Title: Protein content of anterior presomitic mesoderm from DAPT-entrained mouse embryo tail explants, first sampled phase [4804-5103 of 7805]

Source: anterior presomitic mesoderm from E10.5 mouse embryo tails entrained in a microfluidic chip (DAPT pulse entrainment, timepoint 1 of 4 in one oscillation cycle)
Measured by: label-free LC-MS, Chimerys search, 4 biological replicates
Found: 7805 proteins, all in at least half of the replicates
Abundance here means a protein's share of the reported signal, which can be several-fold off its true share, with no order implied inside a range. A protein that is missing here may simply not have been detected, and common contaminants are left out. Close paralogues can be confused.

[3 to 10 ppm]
gene name	name
1810009N02Rik	Uncharacterized protein
2210016L21Rik	RIKEN cDNA 2210016L21 gene
2310022A10Rik	RIKEN cDNA 2310022A10 gene
Acot8	Acyl-CoA thioesterase 8, isoform CRA_c
Agpat1	1-acyl-sn-glycerol-3-phosphate acyltransferase
Aida	Axin interactor, dorsalization-associated protein
Ak6	Adenylate kinase isoenzyme 6
Akap1	A-kinase anchor protein 1, mitochondrial
Akap10	A-kinase anchor protein 10, mitochondrial
Akap11	A kinase (PRKA) anchor protein 11
Akr1c19	Aldo-keto reductase family 1, member C19
Akt1s1	Proline-rich AKT1 substrate 1
Alg5	Putative uncharacterized protein
Alkbh7	Alpha-ketoglutarate-dependent dioxygenase alkB homolog 7, mitochondrial
Alms1	Alstrom syndrome protein 1 homolog
Ankrd50	Ankyrin repeat domain 50
Apbb1	Amyloid beta A4 precursor protein-binding family B member 1
Apoh	Beta-2-glycoprotein 1
Arfip2	Arfaptin-2
Arhgap21	Rho GTPase-activating protein 21
Arhgef17	Rho guanine nucleotide exchange factor 17
Ascc2	Activating signal cointegrator 1 complex subunit 2
Atg3	Ubiquitin-like-conjugating enzyme ATG3
Atp6ap1	MFLJ00383 protein
Auh	Methylglutaconyl-CoA hydratase, mitochondrial
Bach1	BTB and CNC homology 1
Bap1	Ubiquitin carboxyl-terminal hydrolase BAP1
Bcl2l1	Bcl-x-gamma
Bcl2l11	Bcl-2-like protein 11
Bcs1l	Mitochondrial chaperone BCS1
Becn1	Beclin-1
Bod1	Biorientation of chromosomes in cell division protein 1
Bola3	BolA-like protein 3
Brap	BRCA1-associated protein
Brd9	Bromodomain-containing protein 9
Brf1	BRF1 homolog, subunit of RNA polymerase III transcription initiation factor IIIB (S. cerevisiae)
Brpf1	Peregrin
Bsdc1	BSD domain-containing protein 1
Bub1	Mitotic checkpoint serine/threonine-protein kinase BUB1
Cabin1	Calcineurin binding protein 1, isoform CRA_a
Camk2d	Calcium/calmodulin-dependent protein kinase type II subunit delta
Cbr4	3-oxoacyl-[acyl-carrier-protein] reductase
Cd81	CD81 antigen
Cdt1	DNA replication factor Cdt1
Cenph	Centromere protein H
Cenpu	Myeloid leukemia factor 1 interacting protein
Cep192	Centrosomal protein 192
Cers5	Ceramide synthase 5
Cers6	Ceramide synthase 6
Cfap36	Cilia- and flagella-associated protein 36
Chd9	Chromodomain-helicase-DNA-binding protein 9
Chst7	Carbohydrate sulfotransferase 7
Ckap2l	Cytoskeleton-associated protein 2-like
Cnnm3	Metal transporter CNNM3
Cnot8	CCR4-NOT transcription complex subunit 8
Col15a1	Collagen alpha-1(XV) chain
Commd4	COMM domain-containing protein 4
Commd8	COMM domain containing 8
Coq5	2-methoxy-6-polyprenyl-1,4-benzoquinol methylase, mitochondrial
Coq6	Ubiquinone biosynthesis monooxygenase COQ6, mitochondrial
Coq7	5-demethoxyubiquinone hydroxylase, mitochondrial
Cox15	Heme A synthase COX15
Cox6a1	Cytochrome c oxidase subunit 6A, mitochondrial
Crb2	Protein crumbs homolog 2
Csad	Cysteine sulfinic acid decarboxylase
Ctif	CBP80/20-dependent translation initiation factor
Cxcl14	C-X-C motif chemokine 14
Cyth2	Cytohesin-2
Dennd11	DENN domain-containing protein 11
Dennd5b	DENN domain-containing protein 5B
Dhrs13	Dehydrogenase/reductase SDR family member 13
Dixdc1	Dixin
Dna2	DNA replication ATP-dependent helicase/nuclease DNA2
Dnajc25	DnaJ homolog subfamily C member 25
Dnttip1	Deoxynucleotidyltransferase terminal-interacting protein 1
Dsg2	Desmoglein-2
Dtd2	D-aminoacyl-tRNA deacylase 2
Eml3	Echinoderm microtubule-associated protein-like 3
Epc1	Enhancer of polycomb homolog 1
Epc2	Enhancer of polycomb homolog 2
Epn2	Epsin-2
Exoc2	Exocyst complex component 2
Exoc3l2	Exocyst complex component 3-like 2
Eya3	Eyes absent homolog
Fam133b	Protein FAM133B
Fam169a	Soluble lamin-associated protein of 75 kDa
Fam210a	Protein FAM210A
Fat4	Protocadherin Fat 4
Fbxl20	F-box/LRR-repeat protein 20
Fbxo28	F-box only protein 28
Fbxo38	F-box only protein 38
Fcho2	F-BAR domain only protein 2
Fem1b	Protein fem-1 homolog B
Fn3krp	Ketosamine-3-kinase
Foxk2	Forkhead box protein K2
Frmd8	FERM domain-containing protein 8
Gabarap	Gamma-aminobutyric acid receptor associated protein, isoform CRA_c
Gas1	Growth arrest-specific protein 1
Gfer	FAD-linked sulfhydryl oxidase ALR
Golga7	Golgin subfamily A member 7
Gprasp1	G-protein coupled receptor-associated sorting protein 1
Gtf2h2	General transcription factor II H, polypeptide 2, isoform CRA_a
Gtpbp10	GTP-binding protein 10
Gulp1	PTB domain-containing engulfment adapter protein 1
Hic2	Hypermethylated in cancer 2 protein
Hip1r	MKIAA0655 protein
Hjurp	Holliday junction recognition protein
Hmbox1	Homeobox-containing protein 1
Hoxb13	Homeobox protein Hox-B13
Hoxb9	Homeobox protein Hox-B9
Hras	GTPase HRas
Hs2st1	Heparan sulfate 2-O-sulfotransferase 1
Ift172	Intraflagellar transport protein 172 homolog
Ift27	Intraflagellar transport protein 27 homolog
Ift80	Intraflagellar transport protein 80 homolog
Ift81	Intraflagellar transport protein 81 homolog
Igsf8	Immunoglobulin superfamily member 8
Inpp5b	Type II inositol 1,4,5-trisphosphate 5-phosphatase
Irgq	Immunity-related GTPase family Q protein
Isca2	Iron-sulfur cluster assembly 2 homolog, mitochondrial
Jade3	Protein Jade-3
Kansl3	KAT8 regulatory NSL complex subunit 3
Kdm2b	Lysine-specific demethylase 2B
Kdm6a	Lysine-specific demethylase 6A
Kiaa2013	Uncharacterized protein KIAA2013
Kirrel1	Kin of IRRE-like protein 1
Kmt5c	Histone-lysine N-methyltransferase KMT5C
Lactb	Lactamase, beta
Lamtor5	Ragulator complex protein LAMTOR5
Lgr4	Leucine-rich repeat-containing G-protein coupled receptor 4
Llgl2	Lethal(2) giant larvae protein homolog 2
Loxl2	Lysyl oxidase homolog 2
Lrig1	Leucine-rich repeats and immunoglobulin-like domains protein 1
Lrrc8a	Volume-regulated anion channel subunit LRRC8A
Magee2	Melanoma antigen, family E, 2
Man1a2	Mannosyl-oligosaccharide 1,2-alpha-mannosidase IB
Man1c1	alpha-1,2-Mannosidase
Med22	Mediator of RNA polymerase II transcription subunit 22
Med28	Mediator of RNA polymerase II transcription subunit 28
Med31	Mediator of RNA polymerase II transcription subunit 31
Mettl5	rRNA N(6)-adenosine-methyltransferase METTL5
Micos13	MICOS complex subunit MIC13
Mief1	Smith-Magenis syndrome chromosome region, candidate 7-like (Human)
Mkrn2	E3 ubiquitin-protein ligase makorin-2
Mpdu1	Mannose-P-dolichol utilization defect 1
Mpnd	MPN domain-containing protein
Mpzl1	Myelin protein zero-like protein 1
Mrm3	rRNA methyltransferase 3, mitochondrial
Mrpl35	Large ribosomal subunit protein bL35m
Mrpl50	Large ribosomal subunit protein mL50
Mrpl55	Large ribosomal subunit protein mL55
Msantd2	Myb/SANT-like DNA-binding domain-containing protein 2
Mtcl1	Microtubule cross-linking factor 1
Mtmr12	Myotubularin-related protein 12
Mvb12b	Multivesicular body subunit 12B
Natd1	Protein NATD1
Nbr1	Neighbor of Brca1 gene 1
Nkiras2	NF-kappa-B inhibitor-interacting Ras-like protein 2
Noa1	Nitric oxide-associated protein 1
Nprl3	Putative uncharacterized protein
Nsmaf	Protein FAN
Nt5c	5'(3')-deoxyribonucleotidase, cytosolic type
Nupl2	Nucleoporin-like protein 2
Ogfod3	2-oxoglutarate and iron-dependent oxygenase domain-containing protein 3
Ophn1	Putative uncharacterized protein
Orc6	Origin recognition complex subunit 6
Otud7b	OTU domain-containing protein 7B
Oxr1	Oxidation resistance protein 1
Pdgfrb	Platelet-derived growth factor receptor beta
Pdpk1	3-phosphoinositide-dependent protein kinase 1
Pdrg1	Putative uncharacterized protein
Pgm2l1	Glucose 1,6-bisphosphate synthase
Phkb	Phosphorylase b kinase regulatory subunit beta
Pik3r1	Phosphatidylinositol 3-kinase regulatory subunit alpha
Pla2g4a	Cytosolic phospholipase A2
Plekha7	Pleckstrin homology domain-containing family A member 7
Plekhg1	Pleckstrin homology domain-containing, family G (with RhoGef domain) member 1
Plekhg3	Pleckstrin homology domain-containing family G member 3
Plscr1	Phospholipid scramblase 1
Pm20d1	N-fatty-acyl-amino acid synthase/hydrolase PM20D1
Pms2	Mismatch repair endonuclease PMS2
Pole3	DNA polymerase epsilon subunit 3
Pop4	Ribonuclease P protein subunit p29
Ppp2r2d	Serine/threonine-protein phosphatase 2A 55 kDa regulatory subunit B delta isoform
Ppp2r3a	3222402P14Rik protein
Ppp2r5c	Serine/threonine-protein phosphatase 2A 56 kDa regulatory subunit gamma isoform
Prdm10	PR domain zinc finger protein 10
Prdm2	PR domain-containing 2, with ZNF domain
Psmc3ip	Homologous-pairing protein 2 homolog
Ptcd2	Pentatricopeptide repeat-containing protein 2, mitochondrial
Pter	N-acetyltaurine hydrolase
Ptp4a1	protein-tyrosine-phosphatase
Ptpmt1	Putative uncharacterized protein
Ptprg	Receptor-type tyrosine-protein phosphatase gamma
Pxylp1	2-phosphoxylose phosphatase 1
Q80WR5	UPF0688 protein C1orf174 homolog
Q9D7E4	UPF0449 protein C19orf25 homolog
Rabac1	Prenylated Rab acceptor protein 1
Rabif	Guanine nucleotide exchange factor MSS4
Rad51ap1	RAD51-associated protein 1
Rbsn	Rabenosyn-5
Rc3h1	Roquin-1
Rchy1	RING finger and CHY zinc finger domain-containing protein 1
Rcsd1	CapZ-interacting protein
Recql	RecQ protein-like
Renbp	N-acylglucosamine 2-epimerase
Rer1	Protein RER1
Rin3	Ras and Rab interactor 3
Riok3	Putative uncharacterized protein
Rmdn1	Regulator of microtubule dynamics protein 1
Rnase4	Putative uncharacterized protein
Rnpc3	RNA-binding region-containing protein 3
Rp9	Retinitis pigmentosa 9 protein
Samd4b	Protein Smaug homolog 2
Sdf4	45 kDa calcium-binding protein
Sec61a2	Protein transport protein Sec61 subunit alpha isoform 2
Sema4b	Semaphorin-4B
Senp6	Sentrin-specific protease 6
Septin5	Septin-5
Sirpa	Signal-regulatory protein alpha
Slc27a4	Long-chain fatty acid transport protein 4
Slc30a7	Zinc transporter 7
Slc44a2	Choline transporter-like protein 2
Slc4a7	Anion exchange protein
Slc7a1	High affinity cationic amino acid transporter 1
Slc7a6os	Probable RNA polymerase II nuclear localization protein SLC7A6OS
Slmap	Sarcolemmal membrane-associated protein
Smn1	Survival motor neuron protein
Sp4	Transcription factor Sp4
Spacdr	Putative uncharacterized protein
Spag5	Sperm-associated antigen 5
Spata13	Spermatogenesis-associated protein 13
Ssna1	Microtubule nucleation factor SSNA1
Stx7	Syntaxin-7
Stxbp6	Putative uncharacterized protein
Syk	Tyrosine-protein kinase SYK
Synj1	Synaptojanin-1
Tacc1	Transforming acidic coiled-coil-containing protein 1
Taf3	TAF3 RNA polymerase II, TATA box binding protein (TBP)-associated factor
Taf4	TATA-box-binding protein-associated factor 4
Tango6	Transport and Golgi organization protein 6 homolog
Taok2	Serine/threonine-protein kinase TAO2
Tbc1d10b	TBC1 domain family member 10B
Tbl1xr1	F-box-like/WD repeat-containing protein TBL1XR1
Tbp	TATA box binding protein, isoform CRA_a
Tcf25	Ribosome quality control complex subunit TCF25
Ten1	CST complex subunit TEN1
Tiam1	T-cell lymphoma invasion and metastasis 1
Timm10b	Mitochondrial import inner membrane translocase subunit Tim10 B
Tmed5	Transmembrane emp24 protein transport domain containing 5
Tmem263	Transmembrane protein 263
Tmt1a	UbiE1
Tnrc6b	Trinucleotide repeat-containing gene 6B protein
Trappc1	Trafficking protein particle complex 1, isoform CRA_b
Trim26	Tripartite motif-containing protein 26
Trmt61a	tRNA (adenine(58)-N(1))-methyltransferase catalytic subunit TRMT61A
Trmu	Mitochondrial tRNA-specific 2-thiouridylase 1
Tro	Tro protein
Trp53i11	Tumor protein p53-inducible protein 11
Trub1	Pseudouridylate synthase TRUB1
Tsc22d1	TSC22 domain family protein 1
Tspan14	Tetraspanin-14
Tspan31	Tetraspanin-31
Tubgcp4	Gamma-tubulin complex component
Tusc3	Dolichyl-diphosphooligosaccharide--protein glycosyltransferase subunit TUSC3
Twnk	Twinkle mtDNA helicase
Tyw3	tRNA-yW synthesizing protein 3 homolog (S. cerevisiae)
Ube2f	NEDD8-conjugating enzyme UBE2F
Ubtd2	Ubiquitin domain-containing protein 2
Ufsp2	Ufm1-specific protease 2
Ung	Uracil-DNA glycosylase
USF1	USF1 protein
Utp23	rRNA-processing protein UTP23 homolog
Vgll4	Putative uncharacterized protein
Vill	Villin-like protein
Vkorc1l1	Vitamin K epoxide reductase complex subunit 1-like protein 1
Vma22	Vacuolar ATPase assembly protein VMA22
Vps37c	Vacuolar protein sorting-associated protein 37C
Vps72	Vacuolar protein sorting-associated protein 72 homolog
Vrk3	Serine/threonine-protein kinase VRK3
Washc3	WASH complex subunit 3
Washc4	WASH complex subunit 4
Wdfy3	WD repeat and FYVE domain-containing protein 3
Wdr59	WD repeat-containing protein 59
Wnt6	Protein Wnt-6
Wwc1	Protein KIBRA
Xxylt1	Xyloside xylosyltransferase 1
Zcchc9	Zinc finger CCHC domain-containing protein 9
Zfand5	AN1-type zinc finger protein 5
Zfp101	Zinc finger protein 101
Zfp36l2	mRNA decay activator protein ZFP36L2
Zfp444	Zinc finger protein 444
Zfp51	Zinc finger protein 51
Zfp825	Zinc finger protein 825
Zfp869	Uncharacterized protein
Zfx	Zinc finger X-chromosomal protein
Zfyve1	Putative uncharacterized protein
Znf451	E3 SUMO-protein ligase ZNF451
Znf593	Zinc finger protein 593
Znf865	Zinc finger protein 865